Interleukin enhancer-binding factor 3 (Ilf3), Mus musculus (entries 1 to 228 of 456)

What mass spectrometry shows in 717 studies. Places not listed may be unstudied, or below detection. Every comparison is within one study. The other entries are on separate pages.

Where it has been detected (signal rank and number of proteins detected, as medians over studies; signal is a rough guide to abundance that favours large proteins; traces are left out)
skeletal muscle endothelial cells  #6 of 810 (1 study)
lung endothelial cells  #26 of 900 (1 study)
heart endothelial cells  #25 of 820 (1 study)
spermatocytes  #110 of 7000 (1 study)
spermatogonia  #160 of 5900 (2 studies, 140 to 190)
cortical neurons (Mus musculus with West Nile virus)  #160 of 4800 (1 study)
KP-1 cells  #140 of 3600 (1 study)
inhibitory forebrain neurons  #170 of 3800 (1 study)
embryo head  #250 of 7400 (1 study)
round spermatids  #240 of 6100 (2 studies, 100 to 390)
neocortex  #240 of 5100 (1 study)
retinal progenitor cells  #250 of 4700 (1 study)
forebrain excitatory neurons  #250 of 4700 (1 study)
spleen B cells  #310 of 5900 (2 studies, 280 to 330)
neural retina  #320 of 6200 (2 studies, 280 to 350)
cortical cultures (Mus musculus with Human alphaherpesvirus 1)  #260 of 4100 (1 study)
ovary  #340 of 6900 (2 studies, 310 to 380)
lymph node T cells  #350 of 7000 (1 study)
fibroblasts  #340 of 6400 (2 studies, 330 to 340)
MIN6 cells  #320 of 5600 (2 studies, 130 to 510)
head  #330 of 5800 (1 study)
pluripotent stem cells  #370 of 7000 (1 study)
blood progenitor cells  #410 of 8300 (1 study)
hepatoma cells  #420 of 8600 (1 study)
forebrain  #400 of 7600 (1 study)
anterior presomitic mesoderm  #400 of 7500 (1 study)
CGR8 cells  #370 of 6000 (1 study)
NSC-34 cells  #390 of 6300 (1 study)
B16-F10 cells  #420 of 7400 (1 study)
somites  #430 of 7500 (1 study)
preMegE bone marrow progenitors  #320 of 4200 (1 study)
dentate gyrus granule cell layer  #310 of 3700 (1 study)
neural progenitor cells  #240 of 2400 (3 studies, 160 to 670)
posterior presomitic mesoderm  #440 of 7400 (1 study)
spinal cord stem cell cultures  #360 of 4900 (1 study)
KPK cells  #310 of 3700 (1 study)
podocytes  #400 of 5500 (2 studies)
naive CD8+ T cells  #380 of 4700 (2 studies, 370 to 380)
bone marrow pro/pre-B cells  #360 of 4200 (1 study)
Th2 cells  #470 of 7200 (2 studies, 350 to 600)
gastruloids  #410 of 5000 (1 study)
activated B cells  #510 of 7800 (2 studies, 460 to 570)
naive CD4+ T cells  #350 of 3500 (4 studies, 260 to 660)
testis  #440 of 5500 (8 studies, middle half 320 to 660)
Neuro-2a cells  #430 of 5200 (2 studies, 270 to 590)
neural stem cells  #360 of 3600 (4 studies, 160 to 980)
mini-oocytes  #470 of 6000 (1 study)
skin fibroblasts  #450 of 5400 (1 study)
neuroblastoma tumor  #560 of 8200 (2 studies, 510 to 610)
embryonic stem cells  #450 of 5000 (25 studies, middle half 370 to 640)
Ba/F3 cells  #450 of 4900 (3 studies, 380 to 570)
kidney medullary cells  #420 of 4200 (1 study)
glomeruli  #630 of 9700 (1 study)
glomerular endothelial cells  #410 of 4000 (1 study)
LLC cells  #480 of 5500 (1 study)
tail tendon  #310 of 2300 (1 study)
retina  #360 of 3000 (16 studies, middle half 250 to 540)
cerebral microvessels  #320 of 2300 (1 study)
cortical neurons  #470 of 4900 (9 studies, middle half 360 to 600)
preCFU-E bone marrow progenitors  #450 of 4400 (1 study)
B16 cells  #510 of 5600 (1 study)
γδT17 cells  #530 of 6100 (1 study)
Y1 cells  #400 of 3400 (1 study)
muscle stem cells  #520 of 5900 (2 studies, 460 to 590)
peritoneal mast cells  #470 of 4700 (1 study)
B cells  #550 of 6000 (3 studies, 390 to 610)
LM3 cells  #540 of 5800 (1 study)
primary myoblasts  #520 of 5000 (2 studies, 340 to 700)
CLU177 cells  #470 of 4100 (1 study)
IMG microglial cells  #650 of 7700 (2 studies, 570 to 730)
activated CD4+ T cells  #510 of 4600 (2 studies, 420 to 600)
Pfa1 cells  #480 of 4100 (1 study)
kidney glomerulus  #710 of 8800 (1 study)
cortical GFP-negative cells  #480 of 3900 (2 studies, 420 to 540)
AML cells  #570 of 5600 (1 study)
cortical thymic epithelial cells  #420 of 2900 (1 study)
bEnd.3 cells  #570 of 5300 (2 studies, 460 to 680)
MEF cells  #570 of 5100 (1 study)
thymus  #710 of 7800 (3 studies, 520 to 940)
cortical projection neurons  #320 of 1400 (1 study)
mesangial cells  #500 of 3500 (1 study)
liver endothelial cells  #540 of 4100 (1 study)
lung tumor  #600 of 5000 (2 studies, 200 to 1000)
T cells  #610 of 5100 (4 studies, 460 to 1100)
cardiac outflow tract  #680 of 6200 (1 study)
Th17 cells  #590 of 4600 (2 studies, 470 to 710)
cortical cultures  #450 of 2700 (2 studies, 280 to 620)
peritoneal exudate cells  #610 of 4700 (1 study)
embryonic cerebral cortex  #710 of 6200 (2 studies, 530 to 880)
alveolar type 2 cells  #550 of 3700 (1 study)
hippocampal CA pyramidal cell layer  #560 of 3800 (1 study)
thalamus  #860 of 8800 (1 study)
CD8+ T cells  #750 of 6500 (14 studies, middle half 540 to 1000)
marginal zone B cells  #660 of 4900 (1 study)
dendritic cells  #220 of 560 (1 study)
splenic marginal zone B cells  #670 of 4900 (1 study)
NCU10K cells  #580 of 3600 (1 study)
lineage-negative bone marrow cells  #610 of 4000 (1 study)
MH22a cells  #770 of 6300 (1 study)
pancreatic epithelial cells  #710 of 5400 (1 study)
embryonic fibroblasts  #680 of 4800 (26 studies, middle half 580 to 960)
T-cell blasts  #630 of 4100 (1 study)
diaphragm  #770 of 6100 (1 study)
ML-1 cells  #840 of 7000 (1 study)
muscle satellite cells  #530 of 2700 (1 study)
BMA3.1A7 cells  #760 of 5500 (1 study)
NIH-3T3 cells  #740 of 5300 (6 studies, 400 to 1000)
E0771 cells  #800 of 6000 (1 study)
CD4+ T cells  #810 of 6100 (9 studies, middle half 580 to 870)
cytotoxic T cells  #840 of 6600 (5 studies, 750 to 1100)
mIMCD-3 cells  #750 of 5100 (2 studies, 610 to 900)
C2C12 cells  #840 of 6100 (2 studies, 820 to 860)
EpH4 cells  #460 of 1800 (1 study)
lung adenocarcinoma cells  #810 of 5500 (1 study)
colon epithelium (Mus musculus with Citrobacter rodentium)  #870 of 6300 (1 study)
bone marrow inflammatory monocytes  #890 of 6700 (1 study)
N9 microglia  #870 of 6300 (1 study)
immortalized macrophages  #770 of 4900 (1 study)
rectus femoris muscle  #580 of 2700 (1 study)
cancer-associated fibroblasts  #830 of 5500 (1 study)
pancreatic islets  #840 of 5700 (6 studies, 600 to 1300)
lung fibroblasts  #940 of 7100 (1 study)
fetal liver HSPCs  #690 of 3800 (1 study)
cortical astrocytes  #710 of 3900 (2 studies, 560 to 870)
microglia  #860 of 5600 (10 studies, middle half 620 to 1200)
MutuDC cells  #940 of 6400 (1 study)
Hoxb8-FL cells  #600 of 2600 (1 study)
blood basophils  #720 of 3700 (1 study)
pancreatic cancer organoids  #850 of 5100 (1 study)
cultured hippocampal neurons  #790 of 4400 (1 study)
pre-B cells  #650 of 3000 (2 studies, 360 to 950)
spleen  #950 of 6300 (12 studies, middle half 830 to 1100)
lymph node fibroblastic reticular cells  #640 of 2800 (1 study)
tenocytes  #970 of 6200 (1 study)
primary neurons  #1200 of 9200 (1 study)
dorsal root ganglion  #1100 of 7900 (3 studies, 490 to 1200)
LSK hematopoietic stem and progenitor cells  #490 of 1500 (1 study)
intestinal organoids  #850 of 4600 (3 studies, 750 to 880)
preosteoclasts  #940 of 5600 (1 study)
bone marrow monocytes  #820 of 4100 (1 study)
bone marrow neutrophils  #820 of 4000 (3 studies, 770 to 990)
lung tumor-derived cells  #550 of 1800 (1 study)
trachea  #460 of 1300 (1 study)
natural killer cells  #890 of 4600 (2 studies, 750 to 1000)
C2C12 myotubes  #970 of 5400 (2 studies, 850 to 1100)
hippocampal neurons  #1100 of 7300 (2 studies, 1000 to 1300)
J774A.1 cells  #1000 of 5900 (1 study)
immortalized bone marrow-derived macrophages  #900 of 4400 (5 studies, 700 to 2000)
spinal cord macrophages  #1200 of 8400 (1 study)
Hepa 1-6 cells  #1200 of 7800 (1 study)
leukemia stem cells  #1100 of 6100 (2 studies, 730 to 1400)
hematopoietic stem cells  #530 of 1500 (3 studies, 230 to 630)
dorsal root ganglion macrophages  #590 of 1900 (1 study)
RAW264.7 cells  #960 of 4900 (5 studies, 720 to 1100)
colon (Mus musculus with Citrobacter rodentium)  #940 of 4700 (1 study)
BV-2 cells  #1100 of 6000 (5 studies, 850 to 1300)
astrocytes  #1100 of 6800 (2 studies, 1100 to 1200)
mammary tumor cells  #730 of 2800 (2 studies, 720 to 740)
reprogrammed hepatocytes  #860 of 3800 (1 study)
AML12 cells  #890 of 4100 (3 studies, 590 to 1200)
Hoxb8 progenitor cells  #970 of 4800 (1 study)
paw skin  #1200 of 6900 (2 studies, 1100 to 1300)
pancreatic cancer cells  #1200 of 7100 (1 study)
brain endothelial cells  #810 of 3100 (7 studies, 120 to 1700)
activated splenocytes  #1000 of 5000 (1 study)
cultured microglia  #1200 of 7000 (1 study)
spinal cord neural stem cells  #1100 of 5400 (1 study)
rod photoreceptors  #480 of 1100 (1 study)
heart left ventricle  #1000 of 4600 (4 studies, 860 to 1800)
small intestine epithelium  #980 of 4200 (2 studies, 150 to 1800)
mast cells  #1200 of 6600 (1 study)
lens  #840 of 3100 (2 studies, 770 to 920)
back skin  #920 of 3600 (1 study)
small cell lung cancer cells  #1200 of 5700 (1 study)
iKras PDAC cells  #1100 of 5100 (1 study)
TtT/GF cells  #690 of 2000 (1 study)
hepatocytes  #1300 of 6600 (3 studies, 1100 to 1600)
liver sinusoidal endothelial cells  #1300 of 6500 (1 study)
thoracic aorta  #1400 of 7900 (1 study)
large intestine  #1400 of 7300 (1 study)
lung  #1200 of 5700 (17 studies, middle half 1000 to 1400)
prefrontal cortex  #1200 of 5600 (4 studies, 660 to 1400)
hypothalamus  #1300 of 6200 (6 studies, 930 to 2200)
forepaw  #970 of 3500 (1 study)
femur  #1300 of 6200 (1 study)
bone marrow  #1100 of 4400 (4 studies, 760 to 1500)
cerebellum  #1000 of 3600 (11 studies, middle half 900 to 1100)
induced regulatory T cells  #1000 of 3800 (1 study)
olfactory bulb  #1000 of 3600 (3 studies, 880 to 1200)
hematopoietic progenitor cells  #1400 of 6600 (1 study)
pelvis  #1300 of 6100 (1 study)
cone photoreceptors  #560 of 1100 (1 study)
forearm bone  #1400 of 6400 (1 study)
cerebral cortex  #1200 of 4800 (14 studies, middle half 910 to 1600)
macrophages  #1300 of 5500 (2 studies, 1100 to 1400)
bone marrow-derived macrophages  #1300 of 5600 (10 studies, middle half 1100 to 1900)
nucleus pulposus  #1100 of 4300 (1 study)
pericytes  #1300 of 5000 (1 study)
splenic CD4+ T cells  #740 of 1700 (1 study)
type II pneumocytes  #730 of 1600 (1 study)
striatum  #1300 of 5400 (8 studies, middle half 1100 to 1800)
brain  #1300 of 5100 (43 studies, middle half 910 to 1600)
lung neutrophils  #1200 of 4000 (2 studies, 1000 to 1300)
colon epithelial cells  #1300 of 4700 (5 studies, 930 to 1500)
blastocyst  #1200 of 4300 (4 studies, 920 to 1500)
stomach  #1700 of 7700 (3 studies, 1100 to 1700)
3T3-L1 adipocytes  #1000 of 3000 (1 study)
corpus callosum  #1400 of 5100 (2 studies, 1200 to 1500)
granulosa cells  #1100 of 3200 (1 study)
kidney  #1500 of 5700 (21 studies, middle half 950 to 1800)
jejunum  #1400 of 5400 (3 studies, 340 to 2200)
hippocampus  #1300 of 4400 (36 studies, middle half 1100 to 1700)
cecal submucosal edema  #900 of 2100 (1 study)
skin  #1000 of 2700 (3 studies, 800 to 1200)
submandibular gland  #1200 of 3900 (1 study)
peritoneal macrophages  #1700 of 6800 (1 study)
frontal cortex  #1500 of 5400 (2 studies, 1400 to 1600)
sublingual gland  #1300 of 3900 (1 study)
intestinal epithelial cells  #1700 of 7300 (1 study)
suprachiasmatic nucleus  #790 of 1500 (1 study)
gonadal white adipocytes  #1800 of 7600 (1 study)
calvarial osteoblasts  #1400 of 4800 (1 study)
calvaria  #1400 of 4600 (1 study)
pancreas  #1800 of 7000 (3 studies, 1400 to 2400)
glomerulus  #1400 of 4100 (4 studies, 840 to 1700)
sciatic nerve  #1700 of 6400 (5 studies, 1100 to 2400)
CT26 cells  #990 of 2100 (1 study)
right atrium  #1600 of 5500 (2 studies)